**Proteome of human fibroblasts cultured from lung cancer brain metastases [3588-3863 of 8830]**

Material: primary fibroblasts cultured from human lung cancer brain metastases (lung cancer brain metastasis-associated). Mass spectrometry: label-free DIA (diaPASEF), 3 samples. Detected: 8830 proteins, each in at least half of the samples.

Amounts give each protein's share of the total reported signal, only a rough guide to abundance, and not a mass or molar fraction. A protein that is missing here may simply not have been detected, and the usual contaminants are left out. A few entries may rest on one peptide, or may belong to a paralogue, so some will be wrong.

| Rank | Gene | Protein id | Protein | Share (ppm) |
| --- | --- | --- | --- | --- |
| 3588 | HMBS | P08397 | Porphobilinogen deaminase | 34 |
| 3589 | TMX2 | Q9Y320 | Thioredoxin-related transmembrane protein 2 | 34 |
| 3590 | RAPH1 | Q70E73 | Ras-associated and pleckstrin homology domains-containing protein 1 | 34 |
| 3591 | CTNNBL1 | Q8WYA6 | Beta-catenin-like protein 1 | 34 |
| 3592 | GOLPH3 | Q9H4A6 | Golgi phosphoprotein 3 | 34 |
| 3593 | ATP11C | Q8NB49 | Phospholipid-transporting ATPase IG | 34 |
| 3594 | BBS1 | Q8NFJ9 | BBSome complex member BBS1 | 34 |
| 3595 | PDZD8 | Q8NEN9 | PDZ domain-containing protein 8 | 34 |
| 3596 | NAGPA | Q9UK23 | N-acetylglucosamine-1-phosphodiester alpha-N-acetylglucosaminidase | 34 |
| 3597 | FBLN5 | Q9UBX5 | Fibulin-5 | 34 |
| 3598 | RUSF1 | Q96GQ5 | RUS family member 1 | 34 |
| 3599 | NOTCH3 | Q9UM47 | Neurogenic locus notch homolog protein 3 | 34 |
| 3600 | TSC22D2 | O75157 | TSC22 domain family protein 2 | 34 |
| 3601 | COMMD1 | Q8N668 | COMM domain-containing protein 1 | 34 |
| 3602 | RAB20 | Q9NX57 | Ras-related protein Rab-20 | 33 |
| 3603 | CCZ1B/CCZ1 | P86790 | Vacuolar fusion protein CCZ1 homolog B | 33 |
| 3604 | DPP9 | Q86TI2 | Dipeptidyl peptidase 9 | 33 |
| 3605 | NMT2 | O60551 | Glycylpeptide N-tetradecanoyltransferase 2 | 33 |
| 3606 | SYVN1 | Q86TM6 | E3 ubiquitin-protein ligase synoviolin | 33 |
| 3607 | LHPP | Q9H008 | Phospholysine phosphohistidine inorganic pyrophosphate phosphatase | 33 |
| 3608 | SEC11C | Q9BY50 | Signal peptidase complex catalytic subunit SEC11C | 33 |
| 3609 | CD109 | Q6YHK3 | CD109 antigen | 33 |
| 3610 | GPX7 | Q96SL4 | Glutathione peroxidase 7 | 33 |
| 3611 | UBE3A | Q05086 | Ubiquitin-protein ligase E3A | 33 |
| 3612 | CD68 | P34810 | Macrosialin | 33 |
| 3613 | RASGRP2 | Q7LDG7 | RAS guanyl-releasing protein 2 | 33 |
| 3614 | JUP | P14923 | Junction plakoglobin | 33 |
| 3615 | NUMBL | Q9Y6R0 | Numb-like protein | 33 |
| 3616 | WNT5A | P41221 | Protein Wnt-5a | 33 |
| 3617 | XRN1 | Q8IZH2 | 5'-3' exoribonuclease 1 | 33 |
| 3618 | DEGS1 | O15121 | Sphingolipid delta(4)-desaturase DES1 | 33 |
| 3619 | SYNJ1 | O43426 | Synaptojanin-1 | 33 |
| 3620 | TGFB1 | P01137 | Transforming growth factor beta-1 proprotein | 33 |
| 3621 | FASTKD1 | Q53R41 | FAST kinase domain-containing protein 1, mitochondrial | 33 |
| 3622 | F8A1 | P23610 | 40-kDa huntingtin-associated protein | 33 |
| 3623 | SCRN3 | Q0VDG4 | Secernin-3 | 33 |
| 3624 | LPIN1 | Q14693 | Phosphatidate phosphatase LPIN1 | 33 |
| 3625 | KCNE4 | Q8WWG9 | Potassium voltage-gated channel subfamily E member 4 | 33 |
| 3626 | SYDE1 | Q6ZW31 | Rho GTPase-activating protein SYDE1 | 33 |
| 3627 | TRAM2 | Q15035 | Translocating chain-associated membrane protein 2 | 33 |
| 3628 | PLSCR3 | Q9NRY6 | Phospholipid scramblase 3 | 33 |
| 3629 | DGLUCY | Q7Z3D6 | D-glutamate cyclase, mitochondrial | 33 |
| 3630 | DHRS1 | Q96LJ7 | Dehydrogenase/reductase SDR family member 1 | 33 |
| 3631 | CYLD | Q9NQC7 | Ubiquitin carboxyl-terminal hydrolase CYLD | 33 |
| 3632 | KRT19 | P08727 | Keratin, type I cytoskeletal 19 | 33 |
| 3633 | HDHD5 | Q9BXW7 | Haloacid dehalogenase-like hydrolase domain-containing 5 | 33 |
| 3634 | MRPS35 | P82673 | Small ribosomal subunit protein mS35 | 33 |
| 3635 | SF3B4 | Q15427 | Splicing factor 3B subunit 4 | 33 |
| 3636 | AAMP | Q13685 | Angio-associated migratory cell protein | 33 |
| 3637 | HACL1 | Q9UJ83 | 2-hydroxyacyl-CoA lyase 1 | 33 |
| 3638 | HSPA14 | Q0VDF9 | Heat shock 70 kDa protein 14 | 33 |
| 3639 | PAM | P19021 | Peptidyl-glycine alpha-amidating monooxygenase | 33 |
| 3640 | SLC2A3 | P11169 | Solute carrier family 2, facilitated glucose transporter member 3 | 33 |
| 3641 | IWS1 | Q96ST2 | Protein IWS1 homolog | 33 |
| 3642 | MAN1C1 | Q9NR34 | Mannosyl-oligosaccharide 1,2-alpha-mannosidase IC | 33 |
| 3643 | PLEKHB2 | Q96CS7 | Pleckstrin homology domain-containing family B member 2 | 33 |
| 3644 | ZC3HC1 | Q86WB0 | Zinc finger C3HC-type protein 1 | 33 |
| 3645 | CRTC3 | Q6UUV7 | CREB-regulated transcription coactivator 3 | 33 |
| 3646 | ROBO1 | Q9Y6N7 | Roundabout homolog 1 | 33 |
| 3647 | GLIPR1 | P48060 | Glioma pathogenesis-related protein 1 | 33 |
| 3648 | EPM2AIP1 | Q7L775 | EPM2A-interacting protein 1 | 33 |
| 3649 | TRIM16 | O95361 | Tripartite motif-containing protein 16 | 33 |
| 3650 | MKKS | Q9HB66 | Alternative protein MKKS | 33 |
| 3651 | RHOBTB3 | O94955 | Rho-related BTB domain-containing protein 3 | 33 |
| 3652 | NMNAT1 | Q9HAN9 | Nicotinamide/nicotinic acid mononucleotide adenylyltransferase 1 | 33 |
| 3653 | NDE1 | Q9NXR1 | Nuclear distribution protein nudE homolog 1 | 33 |
| 3654 | IFT140 | Q96RY7 | Intraflagellar transport protein 140 homolog | 33 |
| 3655 | GALNT10 | Q86SR1 | Polypeptide N-acetylgalactosaminyltransferase 10 | 33 |
| 3656 | PIK3R4 | Q99570 | Phosphoinositide 3-kinase regulatory subunit 4 | 33 |
| 3657 | AHCYL2 | Q96HN2 | Adenosylhomocysteinase 3 | 33 |
| 3658 | UBE2R2 | Q712K3 | Ubiquitin-conjugating enzyme E2 R2 | 33 |
| 3659 | ZNRD2 | O60232 | Protein ZNRD2 | 33 |
| 3660 | CHMP4A | Q9BY43 | Charged multivesicular body protein 4a | 33 |
| 3661 | PRSS23 | O95084 | Serine protease 23 | 32 |
| 3662 | PSMB10 | P40306 | Proteasome subunit beta type-10 | 32 |
| 3663 | SMARCB1 | Q12824 | SWI/SNF-related matrix-associated actin-dependent regulator of chromatin subfamily B member 1 | 32 |
| 3664 | ITFG1 | Q8TB96 | T-cell immunomodulatory protein | 32 |
| 3665 | POLR2E | P19388 | DNA-directed RNA polymerases I, II, and III subunit RPABC1 | 32 |
| 3666 | MARVELD1 | Q9BSK0 | MARVEL domain-containing protein 1 | 32 |
| 3667 | TMED3 | Q9Y3Q3 | Transmembrane emp24 domain-containing protein 3 | 32 |
| 3668 | PRPF31 | Q8WWY3 | U4/U6 small nuclear ribonucleoprotein Prp31 | 32 |
| 3669 | TMEM120A | Q9BXJ8 | Transmembrane protein 120A | 32 |
| 3670 | SLC2A13 | Q96QE2 | Proton myo-inositol cotransporter | 32 |
| 3671 | TRIM5 | Q9C035 | Tripartite motif-containing protein 5 | 32 |
| 3672 | CST3 | P01034 | Cystatin-C | 32 |
| 3673 | RTL8A | Q9BWD3 | Retrotransposon Gag-like protein 8A | 32 |
| 3674 | CBS | P35520 | Cystathionine beta-synthase | 32 |
| 3675 | PPIP5K2 | O43314 | Inositol hexakisphosphate and diphosphoinositol-pentakisphosphate kinase 2 | 32 |
| 3676 | NUP188 | Q5SRE5 | Nucleoporin NUP188 | 32 |
| 3677 | LRRN4CL | Q8ND94 | LRRN4 C-terminal-like protein | 32 |
| 3678 | MGP | P08493 | Matrix Gla protein | 32 |
| 3679 | RBM17 | Q96I25 | Splicing factor 45 | 32 |
| 3680 | SRPX | P78539 | Sushi repeat-containing protein SRPX | 32 |
| 3681 | CHD3 | Q12873 | Chromodomain-helicase-DNA-binding protein 3 | 32 |
| 3682 | BAD | Q92934 | Bcl2-associated agonist of cell death | 32 |
| 3683 | FCSK | Q8N0W3 | L-fucose kinase | 32 |
| 3684 | POGZ | Q7Z3K3 | Pogo transposable element with ZNF domain | 32 |
| 3685 | GTF3C3 | Q9Y5Q9 | General transcription factor 3C polypeptide 3 | 32 |
| 3686 | DGKQ | P52824 | Diacylglycerol kinase theta | 32 |
| 3687 | CDC16 | Q13042 | Cell division cycle protein 16 homolog | 32 |
| 3688 | NAV1 | Q8NEY1 | Neuron navigator 1 | 32 |
| 3689 | MRTO4 | Q9UKD2 | mRNA turnover protein 4 homolog | 32 |
| 3690 | UFSP2 | Q9NUQ7 | Ufm1-specific protease 2 | 32 |
| 3691 | PARP14 | Q460N5 | Protein mono-ADP-ribosyltransferase PARP14 | 32 |
| 3692 | CCDC88A | Q3V6T2 | Girdin | 32 |
| 3693 | PLCD3 | Q8N3E9 | 1-phosphatidylinositol 4,5-bisphosphate phosphodiesterase delta-3 | 32 |
| 3694 | DLGAP4 | Q9Y2H0 | Disks large-associated protein 4 | 32 |
| 3695 | NUP107 | P57740 | Nuclear pore complex protein Nup107 | 32 |
| 3696 | LAS1L | Q9Y4W2 | Ribosomal biogenesis protein LAS1L | 32 |
| 3697 | STK25 | O00506 | Serine/threonine-protein kinase 25 | 32 |
| 3698 | ERBB2 | P04626 | Receptor tyrosine-protein kinase erbB-2 | 32 |
| 3699 | GDE1 | Q9NZC3 | Glycerophosphodiester phosphodiesterase 1 | 32 |
| 3700 | TTC38 | Q5R3I4 | Tetratricopeptide repeat protein 38 | 32 |
| 3701 | NCKIPSD | Q9NZQ3 | NCK-interacting protein with SH3 domain | 32 |
| 3702 | FMNL3 | Q8IVF7 | Formin-like protein 3 | 32 |
| 3703 | SLC11A2 | P49281 | Natural resistance-associated macrophage protein 2 | 32 |
| 3704 | TARS2 | Q9BW92 | Threonine--tRNA ligase, mitochondrial | 32 |
| 3705 | TBCEL | Q5QJ74 | Tubulin-specific chaperone cofactor E-like protein | 32 |
| 3706 | NECAP1 | Q8NC96 | Adaptin ear-binding coat-associated protein 1 | 32 |
| 3707 | UBR1 | Q8IWV7 | E3 ubiquitin-protein ligase UBR1 | 32 |
| 3708 | SMAD3 | P84022 | Mothers against decapentaplegic homolog 3 | 32 |
| 3709 | GOLGA1 | Q92805 | Golgin subfamily A member 1 | 32 |
| 3710 | LDAH | Q9H6V9 | Lipid droplet-associated hydrolase | 32 |
| 3711 | TMEM53 | Q6P2H8 | Transmembrane protein 53 | 32 |
| 3712 | SUPT6H | Q7KZ85 | Transcription elongation factor SPT6 | 32 |
| 3713 | NUP37 | Q8NFH4 | Nucleoporin Nup37 | 32 |
| 3714 | IGSF8 | Q969P0 | Immunoglobulin superfamily member 8 | 32 |
| 3715 | RPS29 | P62273 | Small ribosomal subunit protein uS14 | 32 |
| 3716 | RANBP3 | Q9H6Z4 | Ran-binding protein 3 | 31 |
| 3717 | IRF3 | Q14653 | Interferon regulatory factor 3 | 31 |
| 3718 | TAOK1 | Q7L7X3 | Serine/threonine-protein kinase TAO1 | 31 |
| 3719 | NFASC | O94856 | Neurofascin | 31 |
| 3720 | PDCD11 | Q14690 | Protein RRP5 homolog | 31 |
| 3721 | BCAR1 | P56945 | Breast cancer anti-estrogen resistance protein 1 | 31 |
| 3722 | NAT1 | P18440 | Arylamine N-acetyltransferase 1 | 31 |
| 3723 | BZW2 | Q9Y6E2 | eIF5-mimic protein 1 | 31 |
| 3724 | UBL4A | P11441 | Ubiquitin-like protein 4A | 31 |
| 3725 | TMX4 | Q9H1E5 | Thioredoxin-related transmembrane protein 4 | 31 |
| 3726 | KPNA1 | P52294 | Importin subunit alpha-5 | 31 |
| 3727 | ARRDC3 | Q96B67 | Arrestin domain-containing protein 3 | 31 |
| 3728 | TGFBRAP1 | Q8WUH2 | Transforming growth factor-beta receptor-associated protein 1 | 31 |
| 3729 | CRTC1 | Q6UUV9 | CREB-regulated transcription coactivator 1 | 31 |
| 3730 | HSD17B7 | P56937 | 3-keto-steroid reductase/17-beta-hydroxysteroid dehydrogenase 7 | 31 |
| 3731 | RABEP1 | Q15276 | Rab GTPase-binding effector protein 1 | 31 |
| 3732 | ATP5F1E/ATP5F1EP2 | P56381 | ATP synthase F(1) complex subunit epsilon, mitochondrial | 31 |
| 3733 | IBA57 | Q5T440 | Iron-sulfur cluster assembly factor IBA57, mitochondrial | 31 |
| 3734 | KDELR2 | P33947 | ER lumen protein-retaining receptor 2 | 31 |
| 3735 | GNPAT | O15228 | Dihydroxyacetone phosphate acyltransferase | 31 |
| 3736 | CALCOCO2 | Q13137 | Calcium-binding and coiled-coil domain-containing protein 2 | 31 |
| 3737 | TRAPPC5 | Q8IUR0 | Trafficking protein particle complex subunit 5 | 31 |
| 3738 | MMP2 | P08253 | 72 kDa type IV collagenase | 31 |
| 3739 | AVEN | Q9NQS1 | Cell death regulator Aven | 31 |
| 3740 | FAM168A | Q92567 | Protein FAM168A | 31 |
| 3741 | LAMTOR5 | O43504 | Ragulator complex protein LAMTOR5 | 31 |
| 3742 | PRPF3 | O43395 | U4/U6 small nuclear ribonucleoprotein Prp3 | 31 |
| 3743 | PPP2CB | P62714 | Serine/threonine-protein phosphatase 2A catalytic subunit beta isoform | 31 |
| 3744 | STEAP2 | Q8NFT2 | Metalloreductase STEAP2 | 31 |
| 3745 | ARIH1 | Q9Y4X5 | E3 ubiquitin-protein ligase ARIH1 | 31 |
| 3746 | PIP5K1C | O60331 | Phosphatidylinositol 4-phosphate 5-kinase type-1 gamma | 31 |
| 3747 | HOMER3 | Q9NSC5 | Homer protein homolog 3 | 31 |
| 3748 | KIF1C | O43896 | Kinesin-like protein KIF1C | 31 |
| 3749 | VPS36 | Q86VN1 | Vacuolar protein-sorting-associated protein 36 | 31 |
| 3750 | HIP1 | O00291 | Huntingtin-interacting protein 1 | 31 |
| 3751 | ARSL | P51690 | Arylsulfatase L | 31 |
| 3752 | SLC2A6 | Q9UGQ3 | Solute carrier family 2, facilitated glucose transporter member 6 | 31 |
| 3753 | RABIF | P47224 | Guanine nucleotide exchange factor MSS4 | 31 |
| 3754 | PLCH1 | Q4KWH8 | 1-phosphatidylinositol 4,5-bisphosphate phosphodiesterase eta-1 | 31 |
| 3755 | LAMA2 | P24043 | Laminin subunit alpha-2 | 31 |
| 3756 | TBC1D24 | Q9ULP9 | TBC1 domain family member 24 | 31 |
| 3757 | LSM8 | O95777 | U6 snRNA-associated Sm-like protein LSm8 | 31 |
| 3758 | OGFR | Q9NZT2 | Opioid growth factor receptor | 31 |
| 3759 | MRPL10 | Q7Z7H8 | Large ribosomal subunit protein uL10m | 31 |
| 3760 | NF1 | P21359 | Neurofibromin | 31 |
| 3761 | MRPL46 | Q9H2W6 | Large ribosomal subunit protein mL46 | 31 |
| 3762 | PPP1R10 | Q96QC0 | Serine/threonine-protein phosphatase 1 regulatory subunit 10 | 31 |
| 3763 | GSDMD | P57764 | Gasdermin-D | 31 |
| 3764 | DYSF | O75923 | Dysferlin | 31 |
| 3765 | PLSCR1 | O15162 | Phospholipid scramblase 1 | 31 |
| 3766 | TUBGCP2 | Q9BSJ2 | Gamma-tubulin complex component 2 | 31 |
| 3767 | SARM1 | Q6SZW1 | NAD(+) hydrolase SARM1 | 31 |
| 3768 | NUDT19 | A8MXV4 | Acyl-coenzyme A diphosphatase NUDT19 | 31 |
| 3769 | CCDC43 | Q96MW1 | Coiled-coil domain-containing protein 43 | 31 |
| 3770 | TBC1D10B | Q4KMP7 | TBC1 domain family member 10B | 31 |
| 3771 | DNAJC2 | Q99543 | DnaJ homolog subfamily C member 2 | 31 |
| 3772 | ABR | Q12979 | Active breakpoint cluster region-related protein | 31 |
| 3773 | AKAP8L | Q9ULX6 | A-kinase anchor protein 8-like | 31 |
| 3774 | USP15 | Q9Y4E8 | Ubiquitin carboxyl-terminal hydrolase 15 | 31 |
| 3775 | RRM1 | P23921 | Ribonucleoside-diphosphate reductase large subunit | 31 |
| 3776 | CLIC6 | Q96NY7 | Chloride intracellular channel protein 6 | 31 |
| 3777 | GID8 | Q9NWU2 | Glucose-induced degradation protein 8 homolog | 31 |
| 3778 | ROCK1 | Q13464 | Rho-associated protein kinase 1 | 31 |
| 3779 | QNG1 | Q5T6V5 | Queuosine 5'-phosphate N-glycosylase/hydrolase | 31 |
| 3780 | PEAK1 | Q9H792 | Inactive tyrosine-protein kinase PEAK1 | 31 |
| 3781 | XPR1 | Q9UBH6 | Solute carrier family 53 member 1 | 31 |
| 3782 | ARHGEF11 | O15085 | Rho guanine nucleotide exchange factor 11 | 31 |
| 3783 | DDR1 | Q08345 | Epithelial discoidin domain-containing receptor 1 | 30 |
| 3784 | AAGAB | Q6PD74 | Alpha- and gamma-adaptin-binding protein p34 | 30 |
| 3785 | QSOX1 | O00391 | Sulfhydryl oxidase 1 | 30 |
| 3786 | THOC2 | Q8NI27 | THO complex subunit 2 | 30 |
| 3787 | MACROH2A2 | Q9P0M6 | Core histone macro-H2A.2 | 30 |
| 3788 | SPECC1 | Q5M775 | Cytospin-B | 30 |
| 3789 | DCAKD | Q8WVC6 | Dephospho-CoA kinase domain-containing protein | 30 |
| 3790 | PRRX2 | Q99811 | Paired mesoderm homeobox protein 2 | 30 |
| 3791 | EIPR1 | Q53HC9 | EARP and GARP complex-interacting protein 1 | 30 |
| 3792 | PLSCR4 | Q9NRQ2 | Phospholipid scramblase 4 | 30 |
| 3793 | ERMP1 | Q7Z2K6 | Endoplasmic reticulum metallopeptidase 1 | 30 |
| 3794 | COMMD7 | Q86VX2 | COMM domain-containing protein 7 | 30 |
| 3795 | ERCC6 | Q03468 | DNA excision repair protein ERCC-6 | 30 |
| 3796 | BAG5 | Q9UL15 | BAG family molecular chaperone regulator 5 | 30 |
| 3797 | CAPN7 | Q9Y6W3 | Calpain-7 | 30 |
| 3798 | SNF8 | Q96H20 | Vacuolar-sorting protein SNF8 | 30 |
| 3799 | SRA1 | Q9HD15 | Steroid receptor RNA activator 1 | 30 |
| 3800 | GOLM1 | Q8NBJ4 | Golgi membrane protein 1 | 30 |
| 3801 | MYCBP | Q99417 | c-Myc-binding protein | 30 |
| 3802 | SLC7A11 | Q9UPY5 | Cystine/glutamate transporter | 30 |
| 3803 | SFT2D2 | O95562 | Vesicle transport protein SFT2B | 30 |
| 3804 | ECSIT | Q9BQ95 | Evolutionarily conserved signaling intermediate in Toll pathway, mitochondrial | 30 |
| 3805 | TOR1A | O14656 | Torsin-1A | 30 |
| 3806 | NBEA | Q8NFP9 | Neurobeachin | 30 |
| 3807 | FGD4 | Q96M96 | FYVE, RhoGEF and PH domain-containing protein 4 | 30 |
| 3808 | GSK3A | P49840 | Glycogen synthase kinase-3 alpha | 30 |
| 3809 | SRPK1 | Q96SB4 | SRSF protein kinase 1 | 30 |
| 3810 | LRIF1 | Q5T3J3 | Ligand-dependent nuclear receptor-interacting factor 1 | 30 |
| 3811 | FITM2 | Q8N6M3 | Acyl-coenzyme A diphosphatase FITM2 | 30 |
| 3812 | MARK2 | Q7KZI7 | Serine/threonine-protein kinase MARK2 | 30 |
| 3813 | CBL | P22681 | E3 ubiquitin-protein ligase CBL | 30 |
| 3814 | ELAC2 | Q9BQ52 | Zinc phosphodiesterase ELAC protein 2 | 30 |
| 3815 | NISCH | Q9Y2I1 | Nischarin | 30 |
| 3816 | LIMS3/LIMS4 | P0CW19 | LIM and senescent cell antigen-like-containing domain protein 3 | 30 |
| 3817 | RBM25 | P49756 | RNA-binding protein 25 | 30 |
| 3818 | DDX39A | O00148 | ATP-dependent RNA helicase DDX39A | 30 |
| 3819 | CDK6 | Q00534 | Cyclin-dependent kinase 6 | 30 |
| 3820 | DDB2 | Q92466 | DNA damage-binding protein 2 | 30 |
| 3821 | ERGIC2 | Q96RQ1 | Endoplasmic reticulum-Golgi intermediate compartment protein 2 | 30 |
| 3822 | NDUFAF4 | Q9P032 | NADH dehydrogenase [ubiquinone] 1 alpha subcomplex assembly factor 4 | 30 |
| 3823 | FOXK1 | P85037 | Forkhead box protein K1 | 30 |
| 3824 | PANK4 | Q9NVE7 | 4'-phosphopantetheine phosphatase | 30 |
| 3825 | PREPL | Q4J6C6 | Prolyl endopeptidase-like | 30 |
| 3826 | GNL2 | Q13823 | Nucleolar GTP-binding protein 2 | 30 |
| 3827 | UBAC1 | Q9BSL1 | Ubiquitin-associated domain-containing protein 1 | 30 |
| 3828 | CASP1 | P29466 | Caspase-1 | 30 |
| 3829 | AP3M2 | P53677 | AP-3 complex subunit mu-2 | 30 |
| 3830 | COX7A1 | P24310 | Cytochrome c oxidase subunit 7A1, mitochondrial | 30 |
| 3831 | BCAM | P50895 | Basal cell adhesion molecule | 30 |
| 3832 | RIOK3 | O14730 | Serine/threonine-protein kinase RIO3 | 30 |
| 3833 | LEMD3 | Q9Y2U8 | Inner nuclear membrane protein Man1 | 30 |
| 3834 | PUM1 | Q14671 | Pumilio homolog 1 | 30 |
| 3835 | CD8B2/CD8B | A6NJW9 | T-cell surface glycoprotein CD8 beta-2 chain | 30 |
| 3836 | PEX5 | P50542 | Peroxisomal targeting signal 1 receptor | 30 |
| 3837 | GSTT2/GSTT2B | P0CG29 | Glutathione S-transferase theta-2 | 30 |
| 3838 | MRPL45 | Q9BRJ2 | Large ribosomal subunit protein mL45 | 30 |
| 3839 | SLCO1B1 | Q9Y6L6 | Solute carrier organic anion transporter family member 1B1 | 30 |
| 3840 | PPP1R21 | Q6ZMI0 | Protein phosphatase 1 regulatory subunit 21 | 30 |
| 3841 | MTMR6 | Q9Y217 | Phosphatidylinositol-3,5-bisphosphate 3-phosphatase MTMR6 | 30 |
| 3842 | CRBN | Q96SW2 | Protein cereblon | 30 |
| 3843 | DERL2 | Q9GZP9 | Derlin-2 | 30 |
| 3844 | ASF1A | Q9Y294 | Histone chaperone ASF1A | 30 |
| 3845 | SIRT3 | Q9NTG7 | NAD-dependent protein deacetylase sirtuin-3, mitochondrial | 30 |
| 3846 | KIAA1217 | Q5T5P2 | Sickle tail protein homolog | 30 |
| 3847 | GPR176 | Q14439 | G-protein coupled receptor 176 | 30 |
| 3848 | MAPRE3 | Q9UPY8 | Microtubule-associated protein RP/EB family member 3 | 30 |
| 3849 | CEP170 | Q5SW79 | Centrosomal protein of 170 kDa | 30 |
| 3850 | KCTD9 | Q7L273 | BTB/POZ domain-containing protein KCTD9 | 30 |
| 3851 | DDX19B | Q9UMR2 | ATP-dependent RNA helicase DDX19B | 30 |
| 3852 | FNDC3B | Q53EP0 | Fibronectin type III domain-containing protein 3B | 30 |
| 3853 | RIPOR1 | Q6ZS17 | Rho family-interacting cell polarization regulator 1 | 29 |
| 3854 | FRYL | O94915 | Protein furry homolog-like | 29 |
| 3855 | SRXN1 | Q9BYN0 | Sulfiredoxin-1 | 29 |
| 3856 | PUM3 | Q15397 | Pumilio homolog 3 | 29 |
| 3857 | PPIE | Q9UNP9 | Peptidyl-prolyl cis-trans isomerase E | 29 |
| 3858 | BORCS6 | Q96GS4 | BLOC-1-related complex subunit 6 | 29 |
| 3859 | DOCK10 | Q96BY6 | Dedicator of cytokinesis protein 10 | 29 |
| 3860 | PDE4DIP | Q5VU43 | Myomegalin | 29 |
| 3861 | WIPF1 | O43516 | WAS/WASL-interacting protein family member 1 | 29 |
| 3862 | FAM120C | Q9NX05 | Constitutive coactivator of PPAR-gamma-like protein 2 | 29 |
| 3863 | LCLAT1 | Q6UWP7 | Lysocardiolipin acyltransferase 1 | 29 |